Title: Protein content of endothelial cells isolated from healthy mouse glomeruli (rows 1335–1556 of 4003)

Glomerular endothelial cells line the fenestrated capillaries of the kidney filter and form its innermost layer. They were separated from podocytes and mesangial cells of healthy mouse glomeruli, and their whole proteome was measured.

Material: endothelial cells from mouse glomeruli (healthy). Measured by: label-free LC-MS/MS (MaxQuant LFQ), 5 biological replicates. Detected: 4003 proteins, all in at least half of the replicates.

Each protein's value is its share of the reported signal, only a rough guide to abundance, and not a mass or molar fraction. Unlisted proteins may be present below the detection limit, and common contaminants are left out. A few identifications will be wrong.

* Tspan9, Tetraspanin-9 [Q8BJU2] — 86 ppm
* Synj1, Synaptojanin-1 [Q8CHC4] — 86 ppm
* Aco1, Cytoplasmic aconitate hydratase [P28271] — 86 ppm
* Cpsf6, Cleavage and polyadenylation specificity factor subunit 6 [Q6NVF9] — 86 ppm
* Mat2a, S-adenosylmethionine synthase isoform type-2 [Q3THS6] — 86 ppm
* Cope, Coatomer subunit epsilon [O89079] — 86 ppm
* Gmps, GMP synthase [glutamine-hydrolyzing] [Q3THK7] — 86 ppm
* Selenbp1/Selenbp2, Methanethiol oxidase [P17563] — 86 ppm
* Rigi, Antiviral innate immune response receptor RIG-I [Q6Q899] — 86 ppm
* Prep, Prolyl endopeptidase [Q9QUR6] — 85 ppm
* Cul5, Cullin-5 [Q9D5V5] — 85 ppm
* Pfkl, ATP-dependent 6-phosphofructokinase, liver type [P12382] — 85 ppm
* Crocc, Rootletin [Q8CJ40] — 85 ppm
* Dctn4, Dynactin subunit 4 [Q8CBY8] — 85 ppm
* Camk2d, Calcium/calmodulin-dependent protein kinase type II subunit delta [Q6PHZ2] — 85 ppm
* Arfip1, Arfaptin-1 [G5E8V9] — 85 ppm
* Lcp1, Plastin-2 [Q61233] — 85 ppm
* Agfg1, Arf-GAP domain and FG repeat-containing protein 1 [Q8K2K6] — 84 ppm
* Clta, Clathrin light chain A [O08585] — 84 ppm
* Lrpap1, Alpha-2-macroglobulin receptor-associated protein [P55302] — 84 ppm
* Son, Protein SON [Q9QX47] — 84 ppm
* Cpne2, Copine-2 [P59108] — 84 ppm
* Exoc2, Exocyst complex component 2 [Q9D4H1] — 84 ppm
* Cyb5r1, NADH-cytochrome b5 reductase 1 [Q9DB73] — 84 ppm
* Apool, MICOS complex subunit Mic27 [Q78IK4] — 84 ppm
* Pacs1, Phosphofurin acidic cluster sorting protein 1 [Q8K212] — 84 ppm
* Eif2s2, Eukaryotic translation initiation factor 2 subunit 2 [Q99L45] — 83 ppm
* S100a16, Protein S100-A16 [Q9D708] — 83 ppm
* Scarb2, Lysosome membrane protein 2 [O35114] — 83 ppm
* Plcg2, 1-phosphatidylinositol 4,5-bisphosphate phosphodiesterase gamma-2 [Q8CIH5] — 83 ppm
* Trim47, E3 ubiquitin-protein ligase TRIM47 [Q8C0E3] — 83 ppm
* Snu13, NHP2-like protein 1 [Q9D0T1] — 83 ppm
* Serpinb9, Leukocyte elastase inhibitor [O08797] — 83 ppm
* Mapre2, Microtubule-associated protein RP/EB family member 2 [Q8R001] — 83 ppm
* Rsl1d1, Ribosomal L1 domain-containing protein 1 [Q8BVY0] — 83 ppm
* Smu1, WD40 repeat-containing protein SMU1 [Q3UKJ7] — 82 ppm
* Cd81, CD81 antigen [P35762] — 82 ppm
* Cab39, Calcium-binding protein 39 [Q06138] — 82 ppm
* Marcks, Myristoylated alanine-rich C-kinase substrate [P26645] — 82 ppm
* Csnk2b, Casein kinase II subunit beta [P67871] — 82 ppm
* Ubxn1, UBX domain-containing protein 1 [Q922Y1] — 82 ppm
* Stim1, Stromal interaction molecule 1 [P70302] — 82 ppm
* Sec23ip, SEC23-interacting protein [Q6NZC7] — 82 ppm
* Impdh1, Inosine-5'-monophosphate dehydrogenase 1 [P50096] — 82 ppm
* Trip11, Thyroid hormone receptor interactor 11 [E9Q512] — 82 ppm
* Banf1, Barrier-to-autointegration factor [O54962] — 82 ppm
* Sec13, Protein SEC13 homolog [Q9D1M0] — 82 ppm
* Dnmt1, DNA (cytosine-5)-methyltransferase 1 [P13864] — 81 ppm
* Ncbp1, Nuclear cap-binding protein subunit 1 [Q3UYV9] — 81 ppm
* Tsn, Translin [Q62348] — 81 ppm
* Xrcc1, DNA repair protein XRCC1 [Q60596] — 81 ppm, seen in 4 of 5
* Pgrmc2, Membrane-associated progesterone receptor component 2 [Q80UU9] — 81 ppm
* Cops4, COP9 signalosome complex subunit 4 [O88544] — 80 ppm
* Hdgfl2, Hepatoma-derived growth factor-related protein 2 [Q3UMU9] — 80 ppm
* Pitpnm2, Membrane-associated phosphatidylinositol transfer protein 2 [Q6ZPQ6] — 80 ppm
* Nae1, NEDD8-activating enzyme E1 regulatory subunit [Q8VBW6] — 80 ppm
* Atp6v1e1, V-type proton ATPase subunit E 1 [P50518] — 80 ppm
* Elmo2, Engulfment and cell motility protein 2 [Q8BHL5] — 80 ppm
* Gpx4, Phospholipid hydroperoxide glutathione peroxidase GPX4 [O70325] — 80 ppm
* Stx7, Syntaxin-7 [O70439] — 80 ppm
* Cttnbp2nl, CTTNBP2 N-terminal-like protein [Q99LJ0] — 80 ppm
* Psmd4, 26S proteasome non-ATPase regulatory subunit 4 [O35226] — 80 ppm
* Smarcd2, SWI/SNF-related matrix-associated actin-dependent regulator of chromatin subfamily D member 2 [Q99JR8] — 80 ppm
* Rplp1, Large ribosomal subunit protein P1 [P47955] — 80 ppm
* Cycs, Cytochrome c, somatic [P62897] — 80 ppm
* Lemd2, LEM domain-containing protein 2 [Q6DVA0] — 79 ppm
* Gspt1, Eukaryotic peptide chain release factor GTP-binding subunit ERF3A [Q8R050] — 79 ppm
* Pbx1, Pre-B-cell leukemia transcription factor 1 [P41778] — 79 ppm
* Ppp2r5d, Serine/threonine-protein phosphatase 2A 56 kDa regulatory subunit [Q91V89] — 79 ppm
* Chmp4b, Charged multivesicular body protein 4b [Q9D8B3] — 79 ppm
* Afg3l2, Mitochondrial inner membrane m-AAA protease component AFG3L2 [Q8JZQ2] — 79 ppm
* Scfd1, Sec1 family domain-containing protein 1 [Q8BRF7] — 79 ppm
* Exoc8, Exocyst complex component 8 [Q6PGF7] — 79 ppm
* Ppp6r3, Serine/threonine-protein phosphatase 6 regulatory subunit 3 [Q922D4] — 79 ppm
* Acsl1, Long-chain-fatty-acid--CoA ligase 1 [P41216] — 79 ppm
* Dgkz, Diacylglycerol kinase zeta [Q80UP3] — 78 ppm
* Arpc1a, Actin-related protein 2/3 complex subunit 1A [Q9R0Q6] — 78 ppm
* Mthfd1, C-1-tetrahydrofolate synthase, cytoplasmic [Q922D8] — 78 ppm
* Nceh1, Neutral cholesterol ester hydrolase 1 [Q8BLF1] — 78 ppm
* Wdr48, WD repeat-containing protein 48 [Q8BH57] — 78 ppm
* Gbp7, Guanylate-binding protein 7 [Q91Z40] — 78 ppm
* Mapk14, Mitogen-activated protein kinase 14 [P47811] — 78 ppm
* Eif1a, Eukaryotic translation initiation factor 1A [Q60872] — 78 ppm
* Rcsd1, CapZ-interacting protein [Q3UZA1] — 77 ppm
* Psmb3, Proteasome subunit beta type-3 [Q9R1P1] — 77 ppm
* Prkd2, Serine/threonine-protein kinase D2 [Q8BZ03] — 77 ppm
* Srp68, Signal recognition particle subunit SRP68 [Q8BMA6] — 77 ppm
* Hyal2, Hyaluronidase-2 [O35632] — 77 ppm
* Eif4g2, Eukaryotic translation initiation factor 4 gamma 2 [Q62448] — 77 ppm
* Lancl2, LanC-like protein 2 [Q9JJK2] — 77 ppm
* Kif13b, Kinesin-like protein [E9Q4K7] — 77 ppm
* Prpf4, U4/U6 small nuclear ribonucleoprotein Prp4 [Q9DAW6] — 77 ppm
* Stt3b, Dolichyl-diphosphooligosaccharide--protein glycosyltransferase subunit STT3B [Q3TDQ1] — 77 ppm
* Brd4, Bromodomain-containing protein 4 [Q9ESU6] — 77 ppm
* Qars1, Glutamine--tRNA ligase [Q8BML9] — 77 ppm
* Rps6ka4, Ribosomal protein S6 kinase alpha-4 [Q9Z2B9] — 77 ppm
* Ppid, Peptidyl-prolyl cis-trans isomerase D [Q9CR16] — 77 ppm
* Nqo2, Ribosyldihydronicotinamide dehydrogenase [quinone] [Q9JI75] — 77 ppm
* Bcat2, Branched-chain-amino-acid aminotransferase, mitochondrial [O35855] — 77 ppm
* Cacybp, Calcyclin-binding protein [Q9CXW3] — 77 ppm
* Efhd2, EF-hand domain-containing protein D2 [Q9D8Y0] — 76 ppm
* Nxf1, Nuclear RNA export factor 1 [Q99JX7] — 76 ppm
* Ykt6, Synaptobrevin homolog YKT6 [Q9CQW1] — 76 ppm
* Gabpa, GA-binding protein alpha chain [Q00422] — 76 ppm
* Ppp1r18, Phostensin [Q8BQ30] — 76 ppm
* Nup133, Nuclear pore complex protein Nup133 [Q8R0G9] — 76 ppm
* Ikbkb, Inhibitor of nuclear factor kappa-B kinase subunit beta [O88351] — 76 ppm
* Irgm1, Immunity-related GTPase family M protein 1 [Q60766] — 76 ppm
* Erg, Transcriptional regulator ERG [P81270] — 76 ppm
* Vps45, Vacuolar protein sorting-associated protein 45 [P97390] — 76 ppm
* Prkag1, 5'-AMP-activated protein kinase subunit gamma-1 [O54950] — 76 ppm
* Pitpnb, Phosphatidylinositol transfer protein beta isoform [P53811] — 76 ppm
* Ndufs3, NADH dehydrogenase [ubiquinone] iron-sulfur protein 3, mitochondrial [Q9DCT2] — 76 ppm
* Hsdl2, Hydroxysteroid dehydrogenase-like protein 2 [Q2TPA8] — 76 ppm
* Osbp, Oxysterol-binding protein 1 [Q3B7Z2] — 76 ppm
* Ptpra, Receptor-type tyrosine-protein phosphatase alpha [P18052] — 76 ppm
* Gars1, Glycine--tRNA ligase [Q9CZD3] — 76 ppm
* Pdgfrb, Platelet-derived growth factor receptor beta [P05622] — 76 ppm, seen in 4 of 5
* Ndufs4, NADH dehydrogenase [ubiquinone] iron-sulfur protein 4, mitochondrial [Q9CXZ1] — 75 ppm
* Hars1, Histidine--tRNA ligase, cytoplasmic [Q61035] — 75 ppm
* Ecpas, Proteasome adapter and scaffold protein ECM29 [Q6PDI5] — 75 ppm
* Smarce1, SWI/SNF-related matrix-associated actin-dependent regulator of chromatin subfamily E member 1 [O54941] — 74 ppm
* Ermp1, Endoplasmic reticulum metallopeptidase 1 [Q3UVK0] — 74 ppm
* Supt6h, Transcription elongation factor SPT6 [Q62383] — 74 ppm
* Dpm1, Dolichol-phosphate mannosyltransferase subunit 1 [O70152] — 74 ppm
* Psmd7, 26S proteasome non-ATPase regulatory subunit 7 [P26516] — 74 ppm
* Nek7, Serine/threonine-protein kinase Nek7 [Q9ES74] — 74 ppm
* Phf2, Lysine-specific demethylase PHF2 [Q9WTU0] — 74 ppm
* Cdh5, Cadherin-5 [P55284] — 74 ppm
* Rftn1, Raftlin [Q6A0D4] — 74 ppm
* Atox1, Copper transport protein ATOX1 [O08997] — 74 ppm, seen in 4 of 5
* Camk2g, Calcium/calmodulin-dependent protein kinase type II subunit gamma [Q923T9] — 74 ppm
* Gpd1l, Glycerol-3-phosphate dehydrogenase 1-like protein [Q3ULJ0] — 74 ppm
* Aars1, Alanine--tRNA ligase, cytoplasmic [Q8BGQ7] — 74 ppm
* Colgalt1, Procollagen galactosyltransferase 1 [Q8K297] — 74 ppm
* Papss1, Bifunctional 3'-phosphoadenosine 5'-phosphosulfate synthase 1 [Q60967] — 74 ppm
* Yy1, Transcriptional repressor protein YY1 [Q00899] — 74 ppm
* Zfr, Zinc finger RNA-binding protein [O88532] — 73 ppm
* Usp14, Ubiquitin carboxyl-terminal hydrolase 14 [Q9JMA1] — 73 ppm
* Eml4, Echinoderm microtubule-associated protein-like 4 [Q3UMY5] — 73 ppm
* Scamp2, Secretory carrier-associated membrane protein 2 [Q9ERN0] — 73 ppm
* Sh3tc1, SH3 domain and tetratricopeptide repeats 1 [G3X9F6] — 73 ppm
* Tacc1, Transforming acidic coiled-coil-containing protein 1 [Q6Y685] — 73 ppm
* Ahcyl2, Putative adenosylhomocysteinase 3 [Q68FL4] — 73 ppm
* Gorasp2, Golgi reassembly-stacking protein 2 [Q99JX3] — 72 ppm
* Psmb8, Proteasome subunit beta type-8 [P28063] — 72 ppm
* Ube2v1, Ubiquitin-conjugating enzyme E2 variant 1 [Q9CZY3] — 72 ppm
* Tmt1a, Methyltransferase like 7A1 [Q8C6B0] — 72 ppm
* Tm9sf4, Transmembrane 9 superfamily member 4 [Q8BH24] — 72 ppm
* Itga5, Integrin alpha-5 [P11688] — 72 ppm
* Xpc, DNA repair protein complementing XP-C cells homolog [P51612] — 72 ppm
* Ndufa4, Cytochrome c oxidase subunit NDUFA4 [Q62425] — 72 ppm
* Dgkh, Diacylglycerol kinase eta [D3YXJ0] — 72 ppm
* Tbl1x, F-box-like/WD repeat-containing protein TBL1X [Q9QXE7] — 72 ppm
* Trappc8, Trafficking protein particle complex 8 [E9PY51] — 72 ppm
* Fech, Ferrochelatase, mitochondrial [P22315] — 72 ppm
* Tamalin, General receptor for phosphoinositides 1-associated scaffold protein [Q9JJA9] — 72 ppm
* Ipo5, Importin-5 [Q8BKC5] — 72 ppm
* Hprt1, Hypoxanthine-guanine phosphoribosyltransferase [P00493] — 71 ppm
* Acad8, Isobutyryl-CoA dehydrogenase, mitochondrial [Q9D7B6] — 71 ppm
* Itgav, Integrin alpha-V [P43406] — 71 ppm
* Nploc4, Nuclear protein localization protein 4 homolog [P60670] — 71 ppm
* Plekhf1, Pleckstrin homology domain-containing family F member 1 [Q3TB82] — 71 ppm
* Inpp5k, Inositol polyphosphate 5-phosphatase K [Q8C5L6] — 71 ppm
* Mfsd10, Major facilitator superfamily domain-containing protein 10 [Q9D2V8] — 71 ppm
* Tbk1, Serine/threonine-protein kinase TBK1 [Q9WUN2] — 71 ppm
* Myct1, Myc target protein 1 [Q8R411] — 71 ppm
* Fkbp3, Peptidyl-prolyl cis-trans isomerase FKBP3 [Q62446] — 71 ppm
* Sh3glb1, Endophilin-B1 [Q9JK48] — 71 ppm
* Xrn2, 5'-3' exoribonuclease 2 [Q9DBR1] — 71 ppm
* Gps1, COP9 signalosome complex subunit 1 [Q99LD4] — 71 ppm
* Nipbl, Nipped-B-like protein [Q6KCD5] — 71 ppm
* Atp6v1h, V-type proton ATPase subunit H [Q8BVE3] — 71 ppm
* Ncln, BOS complex subunit NCLN [Q8VCM8] — 71 ppm
* Ssr1, Translocon-associated protein subunit alpha [Q9CY50] — 70 ppm
* Agk, Acylglycerol kinase, mitochondrial [Q9ESW4] — 70 ppm
* Mcam, Cell surface glycoprotein MUC18 [Q8R2Y2] — 70 ppm
* Mob1a/Mob1b, MOB kinase activator 1A [Q921Y0] — 70 ppm
* Atp13a1, Endoplasmic reticulum transmembrane helix translocase [Q9EPE9] — 70 ppm
* Csnk1a1, Casein kinase I isoform alpha [Q8BK63] — 70 ppm
* Yars1, Tyrosine--tRNA ligase, cytoplasmic [Q91WQ3] — 70 ppm
* Eif4e, Eukaryotic translation initiation factor 4E [P63073] — 70 ppm
* Cmtr1, Cap-specific mRNA (nucleoside-2'-O-)-methyltransferase 1 [Q9DBC3] — 70 ppm
* Cox6c, Cytochrome c oxidase subunit 6C [Q9CPQ1] — 70 ppm
* Rprd1b, Regulation of nuclear pre-mRNA domain-containing protein 1B [Q9CSU0] — 70 ppm
* Cbr3, Carbonyl reductase [NADPH] 3 [Q8K354] — 70 ppm
* Copg2, Coatomer subunit gamma-2 [Q9QXK3] — 70 ppm
* G3bp2, Ras GTPase-activating protein-binding protein 2 [P97379] — 70 ppm
* Tap2, Antigen peptide transporter 2 [P36371] — 70 ppm
* Cyth1, Cytohesin-1 [Q9QX11] — 70 ppm
* Ckm, Creatine kinase M-type [P07310] — 70 ppm
* Atp5if1, ATPase inhibitor, mitochondrial [O35143] — 69 ppm, seen in 4 of 5
* Bzw1, eIF5-mimic protein 2 [Q9CQC6] — 69 ppm
* Pdlim7, PDZ and LIM domain protein 7 [Q3TJD7] — 69 ppm
* Ifi47, GTP-binding protein [Q61635] — 69 ppm
* Pon3, Serum paraoxonase/lactonase 3 [Q62087] — 69 ppm
* Tmed4, Transmembrane emp24 domain-containing protein 4 [Q8R1V4] — 69 ppm
* Ptpa, Serine/threonine-protein phosphatase 2A activator [P58389] — 69 ppm
* Hgs, Hepatocyte growth factor-regulated tyrosine kinase substrate [Q99LI8] — 69 ppm
* S100a6, Protein S100-A6 [P14069] — 69 ppm
* Eif3j1/Eif3j2, Eukaryotic translation initiation factor 3 subunit J-A [Q3UGC7] — 69 ppm
* Ncoa5, Nuclear receptor coactivator 5 [Q91W39] — 69 ppm
* Rps21, Small ribosomal subunit protein eS21 [Q9CQR2] — 69 ppm
* Lsm14a, Protein LSM14 homolog A [Q8K2F8] — 69 ppm
* Lyar, Cell growth-regulating nucleolar protein [Q08288] — 69 ppm
* Lars1, Leucine--tRNA ligase, cytoplasmic [Q8BMJ2] — 69 ppm
* Rnf40, E3 ubiquitin-protein ligase BRE1B [Q3U319] — 68 ppm
* Trip12, E3 ubiquitin-protein ligase TRIP12 [G5E870] — 68 ppm
* Golga3, Golgin subfamily A member 3 [P55937] — 68 ppm
* Akr7a2, Aflatoxin B1 aldehyde reductase member 2 [Q8CG76] — 68 ppm
* Shmt2, Serine hydroxymethyltransferase, mitochondrial [Q9CZN7] — 68 ppm
* Hmgb3, High mobility group protein B3 [O54879] — 68 ppm
* Manf, Mesencephalic astrocyte-derived neurotrophic factor [Q9CXI5] — 68 ppm
* Casp8, Caspase-8 [O89110] — 68 ppm
* Ufl1, E3 UFM1-protein ligase 1 [Q8CCJ3] — 68 ppm
* Rps28, Small ribosomal subunit protein eS28 [P62858] — 68 ppm
* Psma2, Proteasome subunit alpha type-2 [P49722] — 68 ppm
* Gmpr2, GMP reductase 2 [Q99L27] — 68 ppm
* Tfam, Transcription factor A, mitochondrial [P40630] — 68 ppm
* Ptprm, Receptor-type tyrosine-protein phosphatase mu [P28828] — 68 ppm
* Nme3, Nucleoside diphosphate kinase 3 [Q9WV85] — 67 ppm
* Vps4b, Vacuolar protein sorting-associated protein 4B [P46467] — 67 ppm